Title: Choline (entries 1 to 215 of 646)

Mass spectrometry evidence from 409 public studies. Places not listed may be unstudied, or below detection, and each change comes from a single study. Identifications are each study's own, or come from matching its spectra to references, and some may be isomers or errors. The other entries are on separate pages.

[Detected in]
  blood plasma (Homo sapiens): 41 studies
  liver (Mus musculus): 24 studies
  blood serum (Mus musculus): 23 studies
  blood serum (Homo sapiens): 20 studies
  blood plasma (Mus musculus): 19 studies
  heart (Mus musculus): 14 studies
  feces (Homo sapiens): 11 studies
  feces (Mus musculus): 11 studies
  kidney (Mus musculus): 9 studies
  cecal contents (Mus musculus): 9 studies
  urine (Homo sapiens): 6 studies
  K562 cells (Homo sapiens): 6 studies
  brain (Mus musculus): 6 studies
  gastrocnemius muscle (Mus musculus): 5 studies
  liver (Rattus norvegicus): 5 studies
  feces (microbial community with Homo sapiens): 5 studies
  cerebrospinal fluid (Homo sapiens): 4 studies
  red blood cells (Homo sapiens): 4 studies
  brown adipose tissue (Mus musculus): 4 studies
  lung (Mus musculus): 4 studies
  blood plasma (Rattus norvegicus): 4 studies
  blood (Homo sapiens): 3 studies
  liver (Homo sapiens): 3 studies
  left ventricle (Homo sapiens): 3 studies
  A549 cells (Homo sapiens): 3 studies
  CD8+ T cells (Mus musculus): 3 studies
  cecum (Mus musculus): 3 studies
  hippocampus (Mus musculus): 3 studies
  cultured cells (Saccharomyces cerevisiae): 3 studies
  feces (microbial community with Mus musculus): 3 studies
  skeletal muscle (Bos taurus): 2 studies
  blood serum (Canis lupus familiaris): 2 studies
  larva (Danio rerio): 2 studies
  cultured cells (Fusobacterium nucleatum): 2 studies
  breast cancer cell lines (Homo sapiens): 2 studies
  kidney cancer cell lines (Homo sapiens): 2 studies
  liver cancer cell lines (Homo sapiens): 2 studies
  prostate cancer cell lines (Homo sapiens): 2 studies
  breast milk (Homo sapiens): 2 studies
  induced neurons (Homo sapiens): 2 studies
  multiple myeloma cells (Homo sapiens): 2 studies
  platelets (Homo sapiens): 2 studies
  MCF7 cells (Homo sapiens): 2 studies
  A375 cells (Homo sapiens): 2 studies
  right ventricle (Homo sapiens): 2 studies
  MDA-MB-231 cells (Homo sapiens): 2 studies
  SEM cells (Homo sapiens): 2 studies
  tumor interstitial fluid (Mus musculus): 2 studies
  bronchoalveolar lavage fluid (Mus musculus): 2 studies
  placenta (Mus musculus): 2 studies
  small intestine contents (Mus musculus): 2 studies
  urine (Mus musculus): 2 studies
  CD4+ T cells (Mus musculus): 2 studies
  macrophages (Mus musculus): 2 studies
  peritoneal macrophages (Mus musculus): 2 studies
  spleen (Mus musculus): 2 studies
  cerebral cortex (Mus musculus): 2 studies
  retina (Mus musculus): 2 studies
  colon contents (Mus musculus): 2 studies
  bone marrow-derived macrophages (Mus musculus): 2 studies
  small intestine (Mus musculus): 2 studies
  frontal cortex (Mus musculus): 2 studies
  cortex (Mus musculus): 2 studies
  hippocampus (Rattus norvegicus): 2 studies
  right ventricle (Rattus norvegicus): 2 studies
  sea ice (microbial community): 2 studies
  plant tissue (Aconitum carmichaelii): 1 study
  edible part (Allium cepa): 1 study
  several tissues (Allium macrostemon): 1 study
  edible part (Allium sativum): 1 study
  whole animal (Aphaenogaster picea): 1 study
  whole body (Apis mellifera): 1 study
  whole plant (Arabidopsis thaliana): 1 study
  seedling (Arabidopsis thaliana): 1 study
  plant tissue (Arundina graminifolia): 1 study
  cultured cells (Bacteroides fragilis): 1 study
  cultured cells (Bacteroides thetaiotaomicron): 1 study
  plant tissue (Bassia scoparia): 1 study
  plant tissue (Begonia cucullata): 1 study
  plant tissue (Bergenia purpurascens): 1 study
  edible part (Beta vulgaris): 1 study
  plant tissue (Bletilla striata): 1 study
  plant tissue (Boehmeria nivea): 1 study
  plant tissue (Bombax ceiba): 1 study
  uterine fluid (Bos taurus): 1 study
  blood serum (Bos taurus): 1 study
  plant tissue (Broussonetia papyrifera): 1 study
  whole worm (Caenorhabditis elegans): 1 study
  whole animal (Caenorhabditis elegans): 1 study
  several tissues (Callistemon rigidus): 1 study
  plant tissue (Calystegia hederacea): 1 study
  plant tissue (Camellia sinensis): 1 study
  duodenum (Canis lupus familiaris): 1 study
  ileum (Canis lupus familiaris): 1 study
  colon (Canis lupus familiaris): 1 study
  rectum (Canis lupus familiaris): 1 study
  MDCK cells (Canis lupus familiaris): 1 study
  blood plasma (Canis lupus familiaris): 1 study
  multiple tissues (Canna indica): 1 study
  blood plasma (Capra hircus): 1 study
  milk (Capra hircus): 1 study
  edible part (Capsicum annuum): 1 study
  mixed tissues (Carica papaya): 1 study
  plant tissue (Causonis japonica): 1 study
  plant tissue (Cercis glabra): 1 study
  edible part (Cicer arietinum): 1 study
  plant tissue (Cinnamomum camphora): 1 study
  plant tissue (Clematis chinensis): 1 study
  plant tissue (Coffea arabica): 1 study
  several tissues (Coriandrum sativum): 1 study
  fruit (Cormus domestica): 1 study
  mother bulb (Corydalis yanhusuo): 1 study
  son bulb (Corydalis yanhusuo): 1 study
  mixed tissues (Crataegus pinnatifida): 1 study
  plant tissue (Cucurbita moschata): 1 study
  plant tissue (Cycas revoluta): 1 study
  plant tissue (Cyperus rotundus): 1 study
  plant extract (Cyrtopodium glutiniferum): 1 study
  edible part (Daucus carota): 1 study
  whole body (Drosophila melanogaster): 1 study
  head (Drosophila melanogaster): 1 study
  whole body (Drosophila pseudoobscura): 1 study
  whole body (Drosophila sechellia): 1 study
  whole body (Drosophila simulans): 1 study
  cultured cells (Eggerthella lenta): 1 study
  plant tissue (Erythrina variegata): 1 study
  cultured cells (Escherichia coli): 1 study
  plant tissue (Euonymus alatus): 1 study
  mixed tissues (Ficus carica): 1 study
  plant tissue (Forsythia viridissima): 1 study
  edible part (Fragaria x ananassa): 1 study
  cultured cells (Fragilariopsis cylindrus): 1 study
  plant tissue (Gardenia jasminoides): 1 study
  plant tissue (Ginkgo biloba): 1 study
  plant tissue (Glycine max): 1 study
  edible part (Glycine max): 1 study
  plant tissue (Hemerocallis fulva): 1 study
  latex (Hevea brasiliensis): 1 study
  autonomic ganglia cancer cell lines (Homo sapiens): 1 study
  biliary tract cancer cell lines (Homo sapiens): 1 study
  bone cancer cell lines (Homo sapiens): 1 study
  central nervous system cancer cell lines (Homo sapiens): 1 study
  endometrium cancer cell lines (Homo sapiens): 1 study
  haematopoietic and lymphoid cancer cell lines (Homo sapiens): 1 study
  large intestine cancer cell lines (Homo sapiens): 1 study
  lung cancer cell lines (Homo sapiens): 1 study
  esophagus cancer cell lines (Homo sapiens): 1 study
  ovary cancer cell lines (Homo sapiens): 1 study
  pancreas cancer cell lines (Homo sapiens): 1 study
  pleura cancer cell lines (Homo sapiens): 1 study
  salivary gland cancer cell lines (Homo sapiens): 1 study
  skin cancer cell lines (Homo sapiens): 1 study
  soft tissue cancer cell lines (Homo sapiens): 1 study
  stomach cancer cell lines (Homo sapiens): 1 study
  thyroid cancer cells (Homo sapiens): 1 study
  upper aerodigestive tract cancer cell lines (Homo sapiens): 1 study
  urinary tract cancer cells (Homo sapiens): 1 study
  infant stool (Homo sapiens): 1 study
  PLC cells (Homo sapiens): 1 study
  tibia (Homo sapiens): 1 study
  peripheral blood myeloid cells (Homo sapiens): 1 study
  SNU-668 cells (Homo sapiens): 1 study
  milk (Homo sapiens): 1 study
  pancreas (Homo sapiens): 1 study
  subcutaneous adipose tissue (Homo sapiens): 1 study
  visceral adipose tissue (Homo sapiens): 1 study
  SKOV3IP1 cells (Homo sapiens): 1 study
  scalp (Homo sapiens): 1 study
  keratinocytes (Homo sapiens): 1 study
  melanoma cells (Homo sapiens): 1 study
  sputum (Homo sapiens): 1 study
  pancreatic cyst fluid (Homo sapiens): 1 study
  BeWo cells (Homo sapiens): 1 study
  pluripotent stem cells (Homo sapiens): 1 study
  HT-29 cells (Homo sapiens): 1 study
  HepG2 cells (Homo sapiens): 1 study
  AML cell lines (Homo sapiens): 1 study
  B-cell ALL cell lines (Homo sapiens): 1 study
  B-cell lymphoma cell lines (Homo sapiens): 1 study
  CML cell lines (Homo sapiens): 1 study
  Ewing sarcoma cell lines (Homo sapiens): 1 study
  T-cell ALL cell lines (Homo sapiens): 1 study
  T-cell lymphoma cell lines (Homo sapiens): 1 study
  bile duct cancer cell lines (Homo sapiens): 1 study
  chondrosarcoma cell lines (Homo sapiens): 1 study
  colorectal cancer cell lines (Homo sapiens): 1 study
  endometrial cancer cell lines (Homo sapiens): 1 study
  esophageal cancer cell lines (Homo sapiens): 1 study
  giant cell tumor cells (Homo sapiens): 1 study
  glioma cells (Homo sapiens): 1 study
  other leukemia cell lines (Homo sapiens): 1 study
  NSCLC cell lines (Homo sapiens): 1 study
  small cell lung cancer cells (Homo sapiens): 1 study
  Burkitt lymphoma cell lines (Homo sapiens): 1 study
  diffuse large B-cell lymphoma cell lines (Homo sapiens): 1 study
  Hodgkin lymphoma cell lines (Homo sapiens): 1 study
  medulloblastoma cell lines (Homo sapiens): 1 study
  melanoma cell lines (Homo sapiens): 1 study
  mesothelioma cell lines (Homo sapiens): 1 study
  neuroblastoma cell lines (Homo sapiens): 1 study
  osteosarcoma cell lines (Homo sapiens): 1 study
  ovarian cancer cell lines (Homo sapiens): 1 study
  pancreatic cancer cell lines (Homo sapiens): 1 study
  blood serum (Homo sapiens with Plasmodium falciparum): 1 study
  fibroblasts (Homo sapiens): 1 study
  OVCAR-8 cells (Homo sapiens): 1 study
  NCI/ADR-RES cells (Homo sapiens): 1 study
  8988T cells (Homo sapiens): 1 study
  melanoma xenograft tumor (Homo sapiens with Mus musculus): 1 study
  blood platelets (Homo sapiens): 1 study
  xenograft tumor (Homo sapiens with Mus musculus): 1 study
  HK-2 cells (Homo sapiens): 1 study
  786-O cells (Homo sapiens): 1 study
  786-M1A cells (Homo sapiens): 1 study
  786-M2A cells (Homo sapiens): 1 study